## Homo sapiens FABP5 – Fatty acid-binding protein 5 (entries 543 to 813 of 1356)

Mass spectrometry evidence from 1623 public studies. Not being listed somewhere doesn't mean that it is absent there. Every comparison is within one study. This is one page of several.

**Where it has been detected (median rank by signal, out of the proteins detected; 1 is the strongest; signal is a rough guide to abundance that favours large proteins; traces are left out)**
- H226 cells: rank 630 of 3100 (1 study)
- femoral artery: rank 680 of 3600 (1 study)
- 293T cells (Homo sapiens with Severe acute respiratory syndrome coronavirus 2): rank 990 of 7600 (1 study)
- SW1990 cells: rank 950 of 7000 (1 study)
- arterial media: rank 290 of 670 (1 study)
- spleen: rank 650 of 3200 (1 study)
- U-87 MG cells: rank 820 of 5200 (4 studies, 530 to 1400)
- Caki-1 cells: rank 470 of 1700 (2 studies, 300 to 650)
- intermediate monocytes: rank 730 of 4100 (1 study)
- OMM2.3 cells: rank 660 of 3300 (1 study)
- triple-negative breast cancer cells: rank 550 of 2300 (1 study)
- H441 cells: rank 1000 of 7600 (1 study)
- Huh7 cells (Homo sapiens with Severe acute respiratory syndrome coronavirus 2): rank 880 of 5900 (2 studies, 660 to 1100)
- SF188 cells: rank 610 of 2800 (1 study)
- T-REx-293 cells: rank 980 of 7100 (2 studies, 770 to 1200)
- MKL-1 cells (Homo sapiens with Merkel cell polyomavirus): rank 730 of 3900 (1 study)
- kidney perfusate: rank 210 of 310 (1 study)
- SQ20B cells: rank 660 of 3200 (1 study)
- MDA-MB-231 cells: rank 760 of 4100 (39 studies, middle half 400 to 1000)
- OVCAR-3 cells: rank 1000 of 7300 (3 studies, 920 to 2800)
- red blood cells: rank 340 of 840 (3 studies, 340 to 390)
- HCC38 cells: rank 370 of 960 (1 study)
- infrarenal aorta: rank 580 of 2300 (1 study)
- amygdala: rank 500 of 1700 (1 study)
- prostate cancer cells: rank 1000 of 7100 (3 studies, 92 to 1200)
- synovial fibroblasts: rank 770 of 4100 (2 studies, 380 to 1200)
- skin tumor: rank 720 of 3500 (2 studies, 250 to 1200)
- adipose-derived stem cells: rank 670 of 3100 (1 study)
- VCaP cells: rank 960 of 6300 (2 studies, 880 to 1000)
- lens capsule: rank 320 of 680 (2 studies, 200 to 430)
- oocytes: rank 530 of 1900 (1 study)
- tumor: rank 960 of 6200 (1 study)
- monocytes (Homo sapiens with Zika virus): rank 650 of 2800 (1 study)
- brain: rank 810 of 4500 (4 studies, 670 to 1600)
- breast lobules: rank 370 of 900 (1 study)
- retinal pigment epithelium: rank 1000 of 7100 (1 study)
- cortical organoids: rank 860 of 4800 (5 studies, 250 to 1200)
- ovarian carcinoma: rank 820 of 4400 (1 study)
- peritoneum: rank 220 of 320 (1 study)
- CuFi-5 cells: rank 750 of 3700 (1 study)
- type 2 skeletal muscle fibers: rank 540 of 1900 (1 study)
- OKF6/TERT1 cells: rank 800 of 4100 (1 study)
- cartilage chondrocytes: rank 700 of 3100 (1 study)
- Huh7 cells (Homo sapiens with SARS coronavirus): rank 1000 of 6500 (1 study)
- iPSC-derived cortical neurons: rank 930 of 5500 (2 studies, 440 to 1400)
- OE33 cells: rank 850 of 4600 (2 studies, 510 to 1200)
- Flp-In T-REx 293 cells: rank 1200 of 8300 (1 study)
- temporal lobe: rank 780 of 3800 (1 study)
- follicular fluid: rank 400 of 980 (1 study)
- CD8+ T cells: rank 620 of 2400 (4 studies, 140 to 1100)
- NCI-H23 cells: rank 950 of 5400 (2 studies, 760 to 1100)
- sural nerve: rank 390 of 920 (1 study)
- carotid artery: rank 600 of 2200 (1 study)
- MelJuSo cells: rank 920 of 5000 (2 studies, 280 to 1600)
- iPSC-derived astrocytes: rank 1100 of 6800 (4 studies, 450 to 1800)
- Hs68 cells: rank 440 of 1200 (1 study)
- gastric cancer cell lines: rank 1100 of 7500 (1 study)
- skeletal muscle: rank 630 of 2300 (14 studies, middle half 510 to 1100)
- SK-N-SH cells (Homo sapiens with Severe acute respiratory syndrome coronavirus 2): rank 900 of 4600 (1 study)
- HPAF-II cells: rank 820 of 3800 (2 studies, 610 to 1000)
- granulosa cells: rank 850 of 4000 (4 studies, 230 to 1400)
- KM12L4a cells: rank 1000 of 5600 (1 study)
- peripheral blood AML blasts: rank 1000 of 5500 (1 study)
- choroid plexus organoids: rank 1100 of 6300 (1 study)
- SCC-25 cells: rank 770 of 3300 (1 study)
- MFM223 and MDA-MB-231 cells: rank 1100 of 6900 (1 study)
- kidney tubular epithelial cells: rank 1300 of 9200 (1 study)
- kidney tubules: rank 960 of 5000 (1 study)
- EA.hy926 cells: rank 1200 of 7900 (2 studies, 370 to 2100)
- KURAMOCHI cells: rank 990 of 5100 (1 study)
- epidermal keratinocytes: rank 760 of 2900 (3 studies, 400 to 1000)
- induced regulatory T cells: rank 830 of 3500 (1 study)
- SK-N-SH cells (Homo sapiens with Japanese encephalitis virus): rank 800 of 3200 (1 study)
- NCI-H838 cells: rank 790 of 3100 (1 study)
- bone marrow plasma cells: rank 1000 of 4900 (2 studies, 770 to 1200)
- abdominal aorta: rank 350 of 600 (1 study)
- intestinal epithelial cell monolayers: rank 1100 of 5500 (1 study)
- PL-21 cells: rank 1100 of 5700 (1 study)
- placenta barrier model: rank 1200 of 7000 (1 study)
- occipital cortex: rank 890 of 3800 (1 study)
- astrocytes: rank 910 of 4000 (3 studies, 210 to 2900)
- dermal fibroblasts: rank 1100 of 5700 (8 studies, middle half 880 to 1700)
- SNU-387 cells: rank 1200 of 6300 (2 studies, 340 to 2000)
- skin-derived mast cells: rank 930 of 4100 (1 study)
- osteosarcoma cells: rank 1200 of 7100 (1 study)
- coronary artery: rank 430 of 880 (1 study)
- leukocytes: rank 430 of 880 (1 study)
- induced hepatocytes: rank 1100 of 5900 (1 study)
- SK-N-SH cells (Homo sapiens with West Nile virus): rank 830 of 3200 (1 study)
- iPS cells: rank 910 of 3800 (4 studies, 240 to 1000)
- MEL202 R625G-DEG cells: rank 1300 of 7900 (1 study)
- cerebrospinal fluid: rank 510 of 1200 (9 studies, middle half 440 to 760)
- Hs 578T cells: rank 1100 of 5600 (2 studies, 530 to 1700)
- LNCaP-abl cells: rank 640 of 1900 (1 study)
- peripheral blood mononuclear cells: rank 1100 of 5900 (5 studies, 420 to 1700)
- acute myeloid leukemia cells: rank 980 of 4300 (1 study)
- chronic lymphocytic leukemia cells: rank 930 of 3800 (3 studies, 730 to 1300)
- liver spheroids: rank 1200 of 5900 (1 study)
- perirhinal cortex: rank 1100 of 4900 (1 study)
- K562 cells: rank 1200 of 6000 (22 studies, middle half 850 to 2100)
- podocytes: rank 780 of 2700 (2 studies, 500 to 1100)
- MIA PaCa-2 cells: rank 1100 of 5600 (10 studies, middle half 920 to 2000)
- dental pulp stem cells: rank 1000 of 4400 (1 study)
- maternal-fetal contact region: rank 530 of 1200 (1 study)
- pancreatic β-like cell spheroids: rank 740 of 2400 (1 study)
- CD4+ T cells: rank 1100 of 5200 (4 studies, 400 to 1500)
- nucleus pulposus: rank 440 of 830 (1 study)
- pancreas: rank 910 of 3600 (6 studies, 320 to 1100)
- appendix: rank 690 of 2000 (1 study)
- premotor cortex: rank 940 of 3700 (1 study)
- cytotrophoblast progenitor cells: rank 830 of 2900 (1 study)
- SK-N-SH cells: rank 890 of 3300 (1 study)
- platelets: rank 920 of 3500 (5 studies, 340 to 1500)
- brainstem organoids: rank 860 of 3000 (1 study)
- blood: rank 730 of 2200 (2 studies, 400 to 1100)
- iPSC-derived neuronal cells: rank 1400 of 7600 (1 study)
- thyroid: rank 690 of 1900 (2 studies, 480 to 910)
- lymphoblastoid cells: rank 950 of 3600 (2 studies, 810 to 1100)
- trophectoderm stem cells: rank 880 of 3000 (1 study)
- SU.86.86 cells: rank 1400 of 7900 (1 study)
- Panc 10.05 cells: rank 1200 of 5500 (1 study)
- Mast97 cells: rank 1500 of 8700 (1 study)
- surgical drain fluid: rank 670 of 1700 (1 study)
- VL-17A cells: rank 1300 of 6100 (1 study)
- MO3.13 cells: rank 920 of 3200 (1 study)
- T2 cells: rank 1100 of 4700 (1 study)
- bone marrow mesenchymal stromal cells: rank 1300 of 5800 (1 study)
- SCC61 cells: rank 950 of 3300 (1 study)
- cervical squamous cell carcinoma cells: rank 1300 of 6300 (1 study)
- NUGC-4 cells: rank 800 of 2300 (1 study)
- neural retina: rank 470 of 810 (1 study)
- iris: rank 880 of 2800 (1 study)
- ACH-3P cells: rank 850 of 2600 (1 study)
- MAST109 cells: rank 1600 of 8700 (1 study)
- skin fibroblasts: rank 1100 of 4400 (7 studies, 350 to 2800)
- HaCaT cells: rank 1100 of 3900 (7 studies, 670 to 2400)
- RMG-1 cells: rank 850 of 2500 (1 study)
- ileal surface epithelium: rank 560 of 1100 (1 study)
- Ishikawa cells: rank 1300 of 5400 (2 studies, 370 to 2100)
- memory T cells: rank 1300 of 5500 (1 study)
- pancreatic neuroendocrine neoplasm: rank 1400 of 7000 (1 study)
- AC16 cells: rank 1400 of 6500 (2 studies, 910 to 1900)
- bronchoalveolar lavage fluid (Homo sapiens with Severe acute respiratory syndrome coronavirus 2): rank 470 of 720 (1 study)
- KM12 cells: rank 1300 of 5500 (2 studies, 550 to 2000)
- Huh7 cells (Homo sapiens with MERS coronavirus): rank 1500 of 6900 (1 study)
- A549 cells (Homo sapiens with Human adenovirus C serotype 5): rank 1300 of 5600 (1 study)
- Calu-3 cells (Homo sapiens with Severe acute respiratory syndrome coronavirus 2): rank 1500 of 7400 (4 studies, 620 to 3000)
- CD4+CCR6+ T cells: rank 1300 of 5000 (1 study)
- osteoblasts: rank 1500 of 7100 (1 study)
- cardiac fibroblasts: rank 1000 of 3200 (2 studies, 700 to 1300)
- HD-MB03 cells: rank 1200 of 4300 (2 studies, 580 to 1800)
- outer annulus fibrosus: rank 710 of 1500 (1 study)
- regulatory T cells: rank 1000 of 3100 (1 study)
- HEK293T cells (Homo sapiens with Human immunodeficiency virus 1): rank 520 of 800 (1 study)
- KYSE-270 cells: rank 1700 of 8300 (1 study)
- mitral valve: rank 800 of 1900 (2 studies, 410 to 1200)
- MCF7 cells: rank 1200 of 4100 (30 studies, middle half 560 to 1600)
- NCH82 cells: rank 940 of 2600 (1 study)
- TT cells: rank 1700 of 8100 (1 study)
- blood platelets: rank 820 of 1900 (3 studies, 460 to 2400)
- bile: rank 840 of 2000 (2 studies, 790 to 890)
- MRC-5 cells: rank 1300 of 4700 (2 studies, 180 to 2400)
- prostate: rank 950 of 2500 (3 studies, 620 to 960)
- parietal cortex: rank 1100 of 3700 (1 study)
- lymph node: rank 850 of 2000 (1 study)
- blood plasma: rank 540 of 820 (2 studies, 440 to 640)
- bone marrow mesenchymal stem cells: rank 1200 of 4000 (3 studies, 960 to 1800)
- ERα-CALUX cells: rank 1300 of 4700 (1 study)
- cancer cell lines: rank 1600 of 6900 (2 studies, 1300 to 1900)
- embryo: rank 670 of 1200 (1 study)
- testicular peritubular cells: rank 990 of 2600 (2 studies, 600 to 1400)
- WI-38 cells: rank 990 of 2500 (1 study)
- H4 neuroglioma cells: rank 1200 of 3500 (1 study)
- stem cell-derived cerebral organoids: rank 1500 of 5600 (1 study)
- SUIT-2.028 cells: rank 830 of 1700 (1 study)
- SNU-C5 cells (Homo sapiens with Escherichia coli): rank 1900 of 9100 (1 study)
- BT-474 cells: rank 1800 of 8000 (2 studies, 1500 to 2100)
- EBC-1 cells: rank 1700 of 7100 (1 study)
- HepAD38 cells: rank 1300 of 4400 (1 study)
- HEK293T cells (Homo sapiens with Human immunodeficiency virus 2): rank 600 of 890 (1 study)
- HSC-6 cells: rank 1200 of 3200 (1 study)
- HFFF2 cells (Homo sapiens with Human betaherpesvirus 5): rank 1700 of 6800 (1 study)
- RT-112 cells: rank 1000 of 2600 (2 studies, 560 to 1500)
- AC16 cells (Homo sapiens with Severe acute respiratory syndrome coronavirus 2): rank 1400 of 4400 (1 study)
- drain fluid: rank 800 of 1500 (1 study)
- HT-1080 cells: rank 1500 of 5000 (5 studies, 1100 to 1900)
- gingival epithelial cells: rank 700 of 1100 (1 study)
- olfactory mucosa: rank 1200 of 3300 (1 study)
- paraganglioma: rank 1200 of 3500 (1 study)
- Caco-2 cells: rank 1700 of 6800 (3 studies, 340 to 2000)
- Hs 766T cells: rank 1100 of 2700 (1 study)
- KCNR cells: rank 2000 of 8700 (1 study)
- SNU-C5 cells: rank 1900 of 8000 (1 study)
- pericytes: rank 1700 of 6500 (1 study)
- synovial membrane: rank 1800 of 7000 (1 study)
- SiHa cells: rank 800 of 1400 (1 study)
- prefrontal cortex: rank 870 of 1600 (3 studies, 520 to 1400)
- HFF-1 cells: rank 1500 of 4700 (4 studies, 710 to 3100)
- iPSC-derived retinal pigment epithelium: rank 1900 of 7600 (1 study)
- LM2 cells: rank 1900 of 7400 (1 study)
- Capan-2 cells: rank 1300 of 3700 (2 studies, 650 to 2000)
- reticulocytes: rank 750 of 1200 (1 study)
- neuroblastoma cells: rank 1100 of 2300 (2 studies, 540 to 1600)
- myoblasts: rank 1300 of 3400 (1 study)
- middle temporal gyrus: rank 1300 of 3200 (1 study)
- giant cell tumor of bone cells: rank 1900 of 7000 (1 study)
- HFFF-TERT fibroblasts (Homo sapiens with Vaccinia virus): rank 1900 of 6900 (2 studies, 1700 to 2000)
- naive T cells: rank 1700 of 5400 (1 study)
- bile duct: rank 1200 of 2800 (2 studies, 570 to 1800)
- ARPE-19 cells: rank 1800 of 6600 (2 studies, 700 to 3000)
- municipal wastewater influent (microbial community with Homo sapiens): rank 2200 of 9000 (1 study)
- pheochromocytoma cells: rank 1400 of 3600 (1 study)
- midbrain organoids: rank 1500 of 4400 (2 studies, 1200 to 1900)
- Calu-3 cells: rank 2000 of 7400 (2 studies, 1300 to 2600)
- HFFF-TERT fibroblasts: rank 1900 of 6900 (2 studies, 1800 to 2100)
- myospheres: rank 1200 of 2500 (1 study)
- fibroblasts (Homo sapiens with human cytomegalovirus): rank 1900 of 6600 (1 study)
- HFFF-TERT fibroblasts (Homo sapiens with Human betaherpesvirus 5): rank 2000 of 7000 (2 studies, 670 to 3300)
- hepatic stellate cells: rank 1900 of 6400 (1 study)
- HMC3 cells: rank 2200 of 8100 (2 studies, 2100 to 2200)
- fibroblasts: rank 1800 of 5700 (6 studies, 1000 to 3700)
- differentiated neurons: rank 1400 of 3200 (1 study)
- SiHa cells (Homo sapiens with Human papillomavirus type 16): rank 1500 of 3900 (1 study)
- menstrual blood-derived mesenchymal stem cells: rank 880 of 1300 (1 study)
- CD3+ T cells: rank 1400 of 3100 (1 study)
- OV231 cells: rank 2100 of 7200 (1 study)
- NCI-H292 cells: rank 1100 of 2000 (1 study)
- liver microtissues: rank 910 of 1300 (1 study)
- pleura: rank 1900 of 5500 (1 study)
- sensorimotor cortex: rank 1400 of 3200 (1 study)
- myoblasts (Homo sapiens with Zika virus): rank 1400 of 3300 (1 study)
- adipose tissue mast cells: rank 1400 of 3000 (1 study)
- H292 cells: rank 1000 of 1700 (1 study)
- fibroblasts (Homo sapiens with Murine respirovirus): rank 2200 of 7300 (1 study)
- DKFZ-BT66 cells: rank 2000 of 5700 (1 study)
- nasal mucosa: rank 1600 of 4000 (1 study)
- QH cells: rank 1600 of 3500 (1 study)
- ovarian clear cell carcinoma cells: rank 2100 of 6100 (1 study)
- conventional CD4+ T cells: rank 1500 of 3000 (1 study)
- hepatocyte spheroids: rank 1600 of 3200 (3 studies, 1400 to 2200)
- Caco-2 cells (Homo sapiens with Severe acute respiratory syndrome coronavirus 2): rank 2000 of 5200 (3 studies, 150 to 2100)
- decidua: rank 1200 of 1900 (1 study)
- BxPC-3 cells: rank 1600 of 3300 (3 studies, 220 to 1700)
- SCaBER cells: rank 2100 of 5400 (1 study)
- A673 cells: rank 2200 of 5900 (2 studies, 1100 to 3200)
- N/TERT-1 keratinocytes: rank 2400 of 6900 (1 study)
- foreskin fibroblasts: rank 1600 of 3000 (3 studies, 520 to 1900)
- MRC-5 cells (Homo sapiens with Simian adenovirus Y25 with Severe acute respiratory syndrome coronavirus 2): rank 2200 of 5900 (1 study)
- MDA-MB-231-LM2 cells: rank 2200 of 5600 (1 study)
- HFFF2 cells: rank 2400 of 6700 (1 study)
- pancreatic stellate cells: rank 1500 of 2600 (2 studies, 700 to 2300)
- olfactory neuroepithelial cells: rank 1600 of 2900 (1 study)
- breast cell lines: rank 1400 of 2300 (1 study)
- C3A cells: rank 1700 of 3400 (1 study)
- primary hepatocytes: rank 2200 of 5400 (2 studies, 960 to 3400)
- valve interstitial cells: rank 2600 of 7600 (1 study)
- proximal tubular epithelial cells: rank 2400 of 6400 (1 study)
- SNU-423 cells: rank 2400 of 6600 (1 study)
- H460 cells: rank 2100 of 4800 (2 studies, 460 to 3700)
- HaCaT cells (Homo sapiens with Human alphaherpesvirus 1): rank 2300 of 5800 (1 study)
- MKN45 cells: rank 1500 of 2400 (1 study)
- jejunal enterocytes: rank 2400 of 6200 (1 study)
- urothelial tumor cells: rank 1900 of 3700 (1 study)
- urothelial tumoroids: rank 1900 of 3800 (1 study)
- HCCLM3 cells: rank 2400 of 5800 (1 study)
- LX-2 cells: rank 2700 of 7300 (2 studies, 2700 to 2800)
- Hep3B2.1-7 cells: rank 2600 of 6600 (1 study)
- adrenal medulla: rank 1600 of 2400 (1 study)
- kidney: rank 1800 of 3200 (7 studies, 1000 to 3600)
- cultured breast cell line: rank 2700 of 6900 (1 study)
- BT12 cells: rank 1600 of 2400 (1 study)